**GDAP2, Ganglioside-induced differentiation-associated protein 2, Homo sapiens**

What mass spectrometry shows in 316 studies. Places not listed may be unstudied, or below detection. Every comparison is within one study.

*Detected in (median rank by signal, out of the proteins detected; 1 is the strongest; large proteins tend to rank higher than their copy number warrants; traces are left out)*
* COR-L24 cells  rank 1800 of 8500 (1 study)
* iPSC-derived dopaminergic neurons  rank 2100 of 8800 (1 study)
* NCI-H660 cells  rank 2500 of 9500 (1 study)
* iPSC-derived macrophages  rank 1900 of 5300 (3 studies, 1600 to 2100)
* fibroblasts  rank 2300 of 7200 (2 studies, 1600 to 3100)
* fibroblasts (Homo sapiens with Human betaherpesvirus 5)  rank 2300 of 6900 (1 study)
* microglia  rank 2600 of 7200 (1 study)
* MO3.13 cells  rank 1700 of 3200 (1 study)
* KYSE-270 cells  rank 2800 of 8300 (1 study)
* mesenchymal stem cells  rank 2600 of 6800 (1 study)
* THP-1 macrophages (Homo sapiens with Vaccinia virus)  rank 2700 of 7200 (1 study)
* melanoma cells  rank 2700 of 7400 (1 study)
* head and neck squamous cell carcinoma tumor  rank 3000 of 9200 (1 study)
* LM2 cells  rank 2700 of 7400 (1 study)
* differentiated neural progenitor cells  rank 2500 of 5900 (1 study)
* monocyte-derived mature dendritic cells (Homo sapiens with Human alphaherpesvirus 2)  rank 2000 of 3800 (1 study)
* bronchoalveolar lavage fluid  rank 2200 of 4600 (1 study)
* iPSC-derived microglia  rank 2700 of 6700 (2 studies, 2700 to 2800)
* LGG275 astrocytoma cells  rank 2400 of 5300 (1 study)
* SNU-423 cells  rank 2700 of 6600 (1 study)
* 1321N1 cells  rank 3500 of 11000 (1 study)
* kidney tubular epithelial cells  rank 3300 of 9200 (1 study)
* induced hepatocytes  rank 2600 of 5900 (1 study)
* valve interstitial cells  rank 3000 of 7600 (1 study)
* PEO1 cells  rank 2700 of 6300 (1 study)
* SK-MEL-28 cells  rank 3600 of 11000 (1 study)
* iPSC-derived retinal pigment epithelium  rank 3000 of 7600 (1 study)
* foreskin fibroblasts  rank 3000 of 7200 (1 study)
* BT-549 cells  rank 3100 of 7200 (2 studies, 2800 to 3300)
* monocytes  rank 2300 of 3900 (1 study)
* blood neutrophils  rank 2400 of 4200 (4 studies, 2100 to 2500)
* THP-1 macrophages  rank 2800 of 5500 (5 studies, 2600 to 3700)
* monocyte-derived macrophages  rank 2800 of 5700 (6 studies, 1900 to 3300)
* TEX cells  rank 3100 of 6800 (1 study)
* A549 cells (Homo sapiens with Influenza A virus)  rank 3500 of 8800 (2 studies, 2000 to 5100)
* Hep3B2.1-7 cells  rank 3000 of 6600 (1 study)
* medulloblastoma  rank 3400 of 8200 (1 study)
* skeletal muscle myotubes  rank 2200 of 3300 (1 study)
* medulloblastoma tumor  rank 3500 of 8300 (1 study)
* MCF7 and T47D cells  rank 3300 of 7400 (1 study)
* ovarian tumor  rank 3600 of 8900 (1 study)
* THP-1 cells  rank 2900 of 5900 (9 studies, middle half 2500 to 3300)
* HFFF-TERT fibroblasts (Homo sapiens with Human betaherpesvirus 5)  rank 3200 of 7000 (2 studies, 2300 to 4100)
* NB1 cells  rank 3500 of 8300 (2 studies, 2300 to 4700)
* neutrophils  rank 2200 of 3200 (3 studies, 1900 to 2800)
* OV231 cells  rank 3300 of 7200 (1 study)
* skin-derived mast cells  rank 2500 of 4100 (1 study)
* iPSC-derived midbrain progenitor cells  rank 3200 of 6700 (1 study)
* cultured adipocytes  rank 3000 of 6000 (1 study)
* SU.86.86 cells  rank 3500 of 7900 (1 study)
* SK-MEL-2 cells  rank 3500 of 8000 (1 study)
* peripheral blood mononuclear cells  rank 3100 of 5900 (1 study)
* limbal epithelial stem cells  rank 2600 of 4100 (1 study)
* T47D cells  rank 3300 of 6900 (1 study)
* WM239A cells  rank 3400 of 7200 (1 study)
* fibroblasts (Homo sapiens with human cytomegalovirus)  rank 3300 of 6600 (1 study)
* HaCaT cells (Homo sapiens with Human alphaherpesvirus 1)  rank 3100 of 5800 (1 study)
* BT-20 cells  rank 3700 of 8100 (1 study)
* OVCAR-3 cells  rank 3800 of 8700 (2 studies, 3200 to 4400)
* K029A cells  rank 3300 of 6600 (1 study)
* HL-60 cells  rank 3000 of 5400 (3 studies, 2500 to 3400)
* glioblastoma  rank 3800 of 8300 (2 studies)
* HFFF2 cells (Homo sapiens with Human betaherpesvirus 5)  rank 3400 of 6800 (1 study)
* T-REx-293 cells  rank 4000 of 8900 (1 study)
* TT cells  rank 3800 of 8100 (1 study)
* proximal tubular epithelial cells  rank 3300 of 6400 (1 study)
* HMy2.C1R cells  rank 3700 of 7700 (1 study)
* NCI-H1568 cells  rank 3600 of 7200 (1 study)
* neurons  rank 3200 of 5800 (1 study)
* peripheral blood AML blasts  rank 3200 of 5500 (1 study)
* HCCLM3 cells  rank 3300 of 5800 (1 study)
* U937 cells  rank 3600 of 6800 (2 studies, 3500 to 3600)
* A431 cells  rank 3900 of 8000 (2 studies, 3800 to 4000)
* synovial membrane  rank 3600 of 7000 (1 study)
* T24 cells  rank 3900 of 7700 (2 studies, 3400 to 4400)
* MDA-MB-468 cells  rank 4100 of 8800 (2 studies, 4000 to 4300)
* dermal fibroblasts  rank 3800 of 7200 (2 studies, 2800 to 4700)
* double-positive cells  rank 3400 of 5800 (1 study)
* A375 cells  rank 3900 of 7400 (6 studies, 3000 to 4300)
* pelvis bone marrow  rank 3300 of 5500 (1 study)
* T-ALL cells  rank 3900 of 7500 (1 study)
* cholangiocytes  rank 3900 of 7500 (1 study)
* HAP1 cells  rank 4000 of 7600 (3 studies, 3300 to 5100)
* glioma stem cells  rank 4200 of 8500 (2 studies, 4000 to 4400)
* U2OS cells  rank 4000 of 7500 (8 studies, middle half 3600 to 4200)
* 22Rv1 cells  rank 3700 of 6300 (2 studies, 3500 to 3800)
* MOLT-4 cells  rank 3600 of 6100 (1 study)
* SK-N-SH cells (Homo sapiens with Severe acute respiratory syndrome coronavirus 2)  rank 3100 of 4600 (1 study)
* MV4-11 cells  rank 4000 of 7400 (3 studies, 2500 to 4900)
* iPSC-derived neurons  rank 4000 of 7600 (2 studies, 3900 to 4100)
* MEL202 R625G-DEG cells  rank 4100 of 7900 (1 study)
* LS180 cells  rank 4800 of 11000 (1 study)
* iPSC-derived cardiomyocytes  rank 4900 of 11000 (1 study)
* U1 cells (Homo sapiens with Human immunodeficiency virus 1)  rank 3700 of 6400 (1 study)
* HT-1080 cells  rank 4300 of 8500 (2 studies, 3200 to 5400)
* iPSC-derived neuronal cells  rank 4100 of 7600 (1 study)
* cerebral organoids  rank 4000 of 7300 (2 studies, 3400 to 4600)
* HT-29 cells  rank 4300 of 8300 (4 studies, 3300 to 4700)
* LNCaP cells  rank 3800 of 6600 (3 studies, 2400 to 4100)
* hepatic stellate cells  rank 3800 of 6400 (1 study)
* RC-K8 cells  rank 4200 of 7800 (1 study)
* BT-474 cells  rank 4200 of 8000 (2 studies, 3200 to 5200)
* ARPE-19 cells  rank 4300 of 8300 (1 study)
* SUM159PT cells  rank 3900 of 6800 (2 studies, 3100 to 4800)
* mesangial cells  rank 3900 of 6800 (1 study)
* neural progenitor cells  rank 3900 of 6700 (2 studies, 3600 to 4200)
* adrenal gland  rank 4000 of 6900 (2 studies, 3900 to 4000)
* SH-SY5Y cells  rank 4400 of 8400 (7 studies, 2700 to 4700)
* liver  rank 4100 of 7500 (2 studies, 3600 to 4600)
* HEK293 cells  rank 4300 of 8200 (12 studies, middle half 3600 to 5300)
* HaCaT cells  rank 4200 of 7700 (2 studies, 3000 to 5500)
* N/TERT-1 keratinocytes  rank 4000 of 6900 (1 study)
* OCI-Ly1 cells  rank 4300 of 7900 (1 study)
* retinal pigment epithelium  rank 4100 of 7100 (1 study)
* THP-1 cells (Homo sapiens with Semliki Forest virus)  rank 3400 of 4900 (1 study)
* iPSC-derived endothelial cells  rank 4000 of 6700 (1 study)
* NIH:OVCAR-3 cells  rank 3400 of 4900 (1 study)
* PC-3 cells  rank 4200 of 7500 (4 studies, 3100 to 4900)
* iPSC-derived astrocytes  rank 4100 of 6900 (3 studies, 1600 to 4900)
* OV81.2 cells  rank 4200 of 7200 (1 study)
* OVCAR-8 cells  rank 3800 of 6000 (1 study)
* lung  rank 4900 of 9800 (2 studies, 4700 to 5100)
* lymphoma cell lines  rank 4700 of 9100 (1 study)
* embryonic stem cells  rank 4800 of 9300 (2 studies, 4300 to 5200)
* astrocytes  rank 3700 of 5600 (1 study)
* HFFF2 cells  rank 4100 of 6700 (1 study)
* MIA PaCa-2 cells  rank 4400 of 7700 (2 studies, 4000 to 4800)
* thoracic aorta  rank 4100 of 6800 (1 study)
* Hs 578T cells  rank 3800 of 5800 (1 study)
* vertebra bone marrow  rank 3700 of 5400 (1 study)
* OECM-1 cells  rank 4100 of 6700 (1 study)
* colorectal tumor  rank 4500 of 8000 (2 studies, 3100 to 6000)
* A2780 cells  rank 4300 of 7300 (1 study)
* skin fibroblasts  rank 4300 of 7300 (2 studies, 3000 to 5700)
* astrocytes (Homo sapiens with Human immunodeficiency virus 1 with Severe acute respiratory syndrome coronavirus 2)  rank 3800 of 5600 (1 study)
* astrocytes (Homo sapiens with Severe acute respiratory syndrome coronavirus 2)  rank 3800 of 5600 (1 study)
* A549 cells  rank 4300 of 7000 (6 studies, 2000 to 5400)
* embryoid bodies  rank 4400 of 7200 (1 study)
* peripheral blood leukemia cells  rank 3900 of 5600 (3 studies, 3600 to 3900)
* Jurkat cells  rank 4400 of 7100 (8 studies, middle half 3500 to 4600)
* HUVEC  rank 4900 of 8900 (2 studies, 4700 to 5000)
* cervical squamous cell carcinoma cells  rank 4100 of 6300 (1 study)
* LS1034 cells  rank 4600 of 7900 (1 study)
* HCT116 cells  rank 4600 of 7800 (5 studies, 4000 to 4800)
* induced neurons  rank 4500 of 7600 (3 studies, 2400 to 5300)
* HPAC cells  rank 4100 of 6100 (1 study)
* PANC-1 cells  rank 4600 of 7800 (1 study)
* urothelial cells  rank 4500 of 7500 (1 study)
* hTERT RPE-1 cells  rank 4600 of 7800 (2 studies, 4200 to 5000)
* K562 cells  rank 4600 of 7700 (8 studies, middle half 4300 to 4900)
* MCF10A cells  rank 4800 of 8400 (2 studies, 4400 to 5100)
* HEK293T cells  rank 4600 of 7600 (9 studies, middle half 4100 to 4800)
* urothelial cells (Homo sapiens with BK polyomavirus)  rank 4600 of 7500 (1 study)
* AML cells  rank 4300 of 6600 (1 study)
* HFFF-TERT fibroblasts (Homo sapiens with human cytomegalovirus)  rank 4000 of 5800 (1 study)
* HFFF-TERT fibroblasts (Homo sapiens with Vaccinia virus)  rank 4400 of 6900 (2 studies, 3600 to 5200)
* HFFF-TERT fibroblasts  rank 4400 of 6900 (2 studies, 3600 to 5200)
* MEG-01 cells  rank 4500 of 7300 (2 studies, 4500 to 4600)
* U251 cells  rank 4300 of 6600 (2 studies, 3200 to 5400)
* skin tumor  rank 4300 of 6500 (1 study)
* KM12 cells  rank 4400 of 6700 (1 study)
* exocrine pancreas  rank 4400 of 6700 (1 study)
* ovarian clear cell carcinoma cells  rank 4200 of 6100 (1 study)
* Calu-3 cells (Homo sapiens with Severe acute respiratory syndrome coronavirus 2)  rank 4600 of 7400 (3 studies, 4500 to 5000)
* prefrontal cortex  rank 5000 of 8500 (1 study)
* Huh7 cells  rank 4900 of 8200 (3 studies, 4300 to 4900)
* NALM-6 cells  rank 4900 of 8100 (1 study)
* MCF-7 cells  rank 4800 of 7800 (10 studies, middle half 3900 to 5000)
* iPSC-derived neural cells  rank 4900 of 8300 (1 study)
* induced pluripotent stem cells  rank 4800 of 7800 (5 studies, 4700 to 5300)
* Flp-In 293 cells  rank 4800 of 7700 (1 study)
* A549 cells (Homo sapiens with Simian adenovirus Y25 with Severe acute respiratory syndrome coronavirus 2)  rank 4400 of 6400 (1 study)
* renal proximal tubular epithelial cells  rank 4800 of 7500 (1 study)
* LPS141 cells  rank 5000 of 8200 (1 study)
* Calu-3 cells  rank 4700 of 7400 (2 studies, 4700 to 4800)
* kidney  rank 4400 of 6400 (1 study)
* prostate cancer cells  rank 5400 of 9600 (1 study)
* cardiac endothelial cells  rank 5100 of 8400 (1 study)
* pancreatic islets  rank 4600 of 6900 (1 study)
* D283 Med cells  rank 5400 of 9600 (1 study)
* PSN1 cells  rank 5200 of 8900 (1 study)
* VCaP cells  rank 4700 of 7100 (1 study)
* Huh7 cells (Homo sapiens with MERS coronavirus)  rank 4600 of 6900 (1 study)
* brain endothelial cells  rank 5100 of 8500 (1 study)
* articular chondrocytes  rank 4800 of 7200 (1 study)
* SW620 cells  rank 4600 of 6800 (1 study)
* H1299 cells  rank 4900 of 7500 (2 studies, 4500 to 5200)
* renal proximal tubular epithelial cells (Homo sapiens with BK polyomavirus)  rank 4900 of 7500 (1 study)
* trophectoderm-like cells  rank 5200 of 8600 (1 study)
* KM12C cells  rank 4700 of 6800 (1 study)
* leukemic stem/progenitor cells  rank 5000 of 7800 (1 study)
* pancreatic tumor  rank 5200 of 8200 (2 studies, 4400 to 5900)
* aortic endothelial cells  rank 5300 of 8600 (1 study)
* BE(2)-C cells  rank 5000 of 7400 (1 study)
* RKO cells  rank 4900 of 7000 (3 studies, 4000 to 5200)
* MD55A3 cells  rank 5100 of 7700 (1 study)
* lentoid bodies  rank 5500 of 8700 (1 study)
* MDA-MB-231 cells  rank 5000 of 7300 (5 studies, 3300 to 6300)
* HepG2 cells  rank 5400 of 8500 (3 studies, 4400 to 6400)
* KBM-7 cells  rank 5100 of 7500 (1 study)
* gastric cancer cell lines  rank 5100 of 7500 (1 study)
* lung endothelial cells  rank 5500 of 8500 (1 study)
* SK-MEL-147 cells  rank 5300 of 8000 (1 study)
* liver endothelial cells  rank 5500 of 8400 (1 study)
* kidney endothelial cells  rank 5600 of 8500 (1 study)
* SW1463 cells  rank 5600 of 8600 (1 study)
* LP-1 cells  rank 5500 of 8100 (1 study)
* CD4+ T cells  rank 5400 of 7700 (1 study)
* JJN-3 cells  rank 5700 of 8400 (1 study)
* Flp-In T-REx 293 cells  rank 5700 of 8300 (1 study)
* MM.1S cells  rank 5700 of 8300 (1 study)
* mobilized peripheral blood CD34+ cells  rank 5700 of 8300 (1 study)
* blood outgrowth endothelial cells  rank 5800 of 8300 (1 study)
* SNU-C5 cells (Homo sapiens with Escherichia coli)  rank 6200 of 9100 (1 study)

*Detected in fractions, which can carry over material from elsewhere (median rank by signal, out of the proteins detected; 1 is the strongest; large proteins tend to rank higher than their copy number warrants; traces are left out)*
* K562 cells, lysosomes  rank 220 of 3700 (1 study)
* HEK293T cells, lysosomes  rank 370 of 2700 (1 study)
* K562 cells, lysosomal insoluble fraction  rank 650 of 3600 (1 study)
* A549 cells, late endosomes (Homo sapiens with Influenza A virus)  rank 1300 of 7200 (1 study)
* PC-3 cells, membranes  rank 1400 of 4600 (1 study)
* glioblastoma cells, mitochondria-associated membranes  rank 2000 of 7500 (1 study)

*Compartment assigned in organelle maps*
* Golgi apparatus, including endosome and lysosome  HCC827 cells, NCI-H322 cells
* lysosome  HEK293 cells, iNeurons

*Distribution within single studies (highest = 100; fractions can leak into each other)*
* biliary tract cancer cell lines 100, autonomic ganglia cancer cell lines 77, central nervous system cancer cell lines 62, skin cancer cell lines 58, down to bone cancer cell lines 25
* BT-20 cells 100, HCC38 cells 66, HCC1419 cells 65, SUM149PT cells 61, down to CAL-51 cells 37
* foreskin fibroblasts 100, embryoid bodies 48, induced pluripotent stem cells 41
* COR-L24 cells 100, KYSE-270 cells 49, SU.86.86 cells 32, TT cells 31
* SK-MEL-2 cells 100, A431 cells 89, LPS141 cells 45, Jurkat cells 38, down to NCI-H2030 cells 16
* fractions of neural stem cells: cytosol 100, whole 85, nucleus 41

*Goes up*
* bleomycin (60 ug/mL, 72 h) vs DMSO control, in human A549 lung adenocarcinoma cells: 1.5x (n=5)
* 20 µM E2 vs untreated, in human BT474 breast cancer cells: 1.6x (n=4)
* cortical organoids (IDMA medium) vs undifferentiated iPSCs, in 10-week cortical organoids differentiated from human induced pluripotent stem cells vs human induced pluripotent stem cells (UCLiOO017-A-1 line): quantified only in IDMA organoid (n=3)
* cortical organoids (BrainPhys medium) vs undifferentiated iPSCs, in 10-week cortical organoids differentiated from human induced pluripotent stem cells vs human induced pluripotent stem cells (UCLiOO017-A-1 line): quantified only in BrainPhys organoid (n=3)
* Torin plus ATR inhibitor vs Torin alone, in cultured human cells (FamC set): 1.4x (n=4)
* Torin plus ATR inhibitor vs Torin alone, in cultured human cells (FamB set): 1.4x (n=4)
* conversion into adipocyte-like cells vs non-converted fibroblasts, in normal human dermal fibroblasts cultured in vitro: 4.2x (n=6)
* chloroquine vs untreated, in human Hap1 cells: 1.4x (n=2)
* gefitinib-resistant HCC827/GR vs parental HCC827, in human HCC827 lung adenocarcinoma cells: 1.6x (n=3)
* sodium butyrate (0.5 mM, 5 days) vs undifferentiated, in human HL-60 clone 15 cells: 1.5x (n=4)
* elesclomol with CuCl2 vs vehicle (DMSO), in human HT-1080 fibrosarcoma cells: 1.3x (n=3)
* replicative senescent vs proliferative, in NP-40-soluble fraction of human IMR90 lung fibroblasts: 1.5x (n=4)
* induced hepatocytes vs iPSCs, both control, in induced hepatocytes differentiated from human iPSCs in culture vs human induced pluripotent stem cells: quantified only in iHep control (n=5)
* Ngn2-induced neurons (18 days) vs hiPSCs, in human hiPSC-derived Ngn2-induced neurons vs human hiPSCs: 3.5x (n=2)
* day 1 vs day 0 of neuronal differentiation, in H9 human embryonic stem cells differentiating into induced neurons by NGN2 induction: 1.4x (n=2)
* day 2 vs day 0 of neuronal differentiation, in H9 human embryonic stem cells differentiating into induced neurons by NGN2 induction: 1.8x (n=2)
* day 4 vs day 0 of neuronal differentiation, in H9 human embryonic stem cells differentiating into induced neurons by NGN2 induction: 2.6x (n=2)
* day 6 vs day 0 of neuronal differentiation, in H9 human embryonic stem cells differentiating into induced neurons by NGN2 induction: 2.7x (n=2); this study has 3 more such comparisons
* day 7 of neuronal induction vs undifferentiated iPSCs, in human iPSC-derived cells carrying doxycycline-inducible NGN2, cultured feeder-free: 4.4x (n=3)
* day 14 of neuronal induction vs undifferentiated iPSCs, in human iPSC-derived cells carrying doxycycline-inducible NGN2, cultured feeder-free: 4.6x (n=3)
* day 17 of differentiation vs day 0, in human induced pluripotent stem cells differentiated into keratinocytes in culture: 2.9x (n=5)
* day 7 of differentiation vs day 0 iPSCs, in human Ff-I01 iPSCs differentiated into hepatocyte-like cells in 2D culture: 1.8x (n=3)
* day 9 of differentiation vs day 0 iPSCs, in human Ff-I01 iPSCs differentiated into hepatocyte-like cells in 2D culture: 1.9x (n=3)
* day 11 of differentiation vs day 0 iPSCs, in human Ff-I01 iPSCs differentiated into hepatocyte-like cells in 2D culture: 2x (n=3)
* day 13 of differentiation vs day 0 iPSCs, in human Ff-I01 iPSCs differentiated into hepatocyte-like cells in 2D culture: 2.4x (n=3); this study has 2 more such comparisons
* day 15 of differentiation vs day 0, wild type, in human LUHMES cells differentiated towards neurons in culture: 2.3x (n=3)
* TGF-β1 (10 days) vs untreated, in human MCF10A cells: 1.5x (n=2)
* STARD7 shRNA knockdown vs control shRNA, in human MCF7 breast cancer cells: 1.8x (n=3)
* palbociclib (7 days) vs DMSO, serum-free medium for the last 24 h, in human MDA-MB-231 breast cancer cells: 1.5x (n=3)
* JWJ-01-306 (5 days) vs DMSO, in human pancreatic ductal adenocarcinoma cells: 1.5x (n=3)
* 500 nM brequinar (7 days) vs DMSO, in human PaTu-8902 pancreatic cancer cells: 1.4x (n=3)
* 5 uM brequinar (7 days) vs DMSO, in human PaTu-8902 pancreatic cancer cells: 1.4x (n=3)
* day 18 vs day 0 of neuronal induction, 3D culture, in human ReNcell neural stem cells differentiated into neurons: 1.5x (n=2)
* differentiated vs undifferentiated, wild type, in human SH-SY5Y neuroblastoma cells: quantified only in Diff WT (n=3)
* differentiation for 10 days vs undifferentiated, wild type, in human SH-SY5Y neuroblastoma cells: 1.9x (n=3)
* MZ1-resistant vs parental, in human SUM159 breast cancer cells: quantified only in MZ1-resistant (n=4)
* PMA-differentiated M0 macrophages vs undifferentiated THP-1 monocytes, in PMA-differentiated human THP-1 macrophages vs human THP-1 cells: 1.9x (n=3)

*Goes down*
* CR-1-31-B (10 nM, 36 h) vs DMSO, in BRAF-inhibitor-resistant human A375R melanoma cells selected with PLX4032: 1.6x (n=4)
* EBV infection (4 days) vs uninfected, in primary B cells isolated from human peripheral blood and cultured: 1.5x (n=3)
* novel reassortant OROV infection vs mock, in brain organoids derived from human induced pluripotent stem cells: 2.1x (n=3)
* 3D culture vs 2D culture, in human C3A hepatocellular carcinoma cells: 1.9x (n=3)
* BI03058451 (1 µM, 24 h) vs DMSO, in human HEK293 cells: 1.4x (n=3)
* cycloheximide (100 µg/ml, 24 h) vs DMSO, in human HEK293 cells: 1.3x (n=3)
* CC-885 (1 µM, 24 h) vs DMSO, in human HEK293 cells: 1.4x (n=3)
* LYSET knockout vs wild type, in lysosomes purified from human HEK293T cells: 2.3x (n=3)
* diclofenac vs DMSO vehicle, in human HepG2 hepatoma cells: 1.7x (n=3)
* follistatin vs untreated, in human embryonic stem cell-derived skeletal muscle myotubes (GENEA016 line) differentiated in culture: 1.5x (n=3)
* chronic BRAF-inhibitor resistant vs parental, both DMSO-treated, in human K029A melanoma cells: 1.8x (n=3)
* ATP6V1E1 knockdown vs non-targeting control, in lysosomes isolated by Lyso-IP from human K562 CRISPRi cells (total lysosomal extract): 1.8x (n=3)
* IFN-γ (24 h) vs no IFN-γ, both with PTP4A1 siRNA, in human NCI-H1944 lung adenocarcinoma cells: 1.5x (n=3)
* IFN-γ (48 h) vs no IFN-γ, both with PTP4A1 siRNA, in human NCI-H1944 lung adenocarcinoma cells: 1.4x (n=3)

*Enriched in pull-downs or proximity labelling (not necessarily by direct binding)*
* SH-SZT2 pull-down (starved) vs SH-GFP pull-down, in anti-Strep pull-downs from human HEK293 Flp-In T-REx cells inducibly expressing SH-tagged bait: 57x (n=6)
* lysosomal APEX2 (LAMP1) vs cytosolic APEX2 (NES), in streptavidin pull-downs of APEX2-biotinylated proteins from human HEK293T cells: 13x (n=3)
* late endosome/lysosome APEX2 (LAMTOR1) vs cytosolic APEX2 (NES), in streptavidin pull-downs of APEX2-biotinylated proteins from human HEK293T cells: 7.1x (n=3)
* EV RNA-tagged pull-down vs control, 1 h co-incubation, in RNA-binding protein pull-downs from human Jurkat T cells co-incubated with EVs from RBE cells: 2.4x (n=3)
* 3D spheres enriched for cancer stem cells vs adherent 2D culture, in primary high-grade serous ovarian cancer cells derived from patient ascites and cultured ex vivo: 1.9x (n=10)

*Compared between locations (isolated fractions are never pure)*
* late vs early endosomes, infected without amphotericin B, in Homo sapiens A549 cells: 3.2x higher (n=3)
* FOXJ1-positive vs FOXJ1-negative epithelium, in laser-microdissected epithelial cells from human fallopian tube lesions and high-grade serous carcinoma: 1.7x higher (n=25)
* fibroblasts vs iPSCs, in Homo sapiens: 2.4x higher (n=3)
* nuclear fraction vs cytoplasmic fraction, in Homo sapiens HEK293F cells: 2.2x lower (n=4)
* hepatic stellate cells vs hepatocytes, in Homo sapiens: 3.8x higher (n=3)
* nucleus vs whole cell input, in human neural stem cells: 2x lower (n=4)
* nucleus vs cytosol, in human neural stem cells: 2.4x lower (n=4)
* hSYN1::dTomato+ neurons vs SOX2::EGFP+ progenitors at day 60, in Homo sapiens: 1.4x higher (n=3)
* hSYN1::dTomato+ neurons vs SOX2::EGFP+ progenitors at day 90, in Homo sapiens: 1.3x higher (n=3)
* hSYN1::dTomato+ neurons vs SOX2::EGFP+ progenitors at day 120, in Homo sapiens: 1.3x higher (n=3)

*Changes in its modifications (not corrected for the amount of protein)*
* S307 phosphorylation (Q9NXN4): 10% serum (10 min) vs untreated, in human cardiac myocytes (HCM) in culture: 11x higher (n=4)
* S307 phosphorylation (Q9NXN4): 10% serum (10 min) vs untreated, in human ML-1 cells: 4.4x higher (n=4)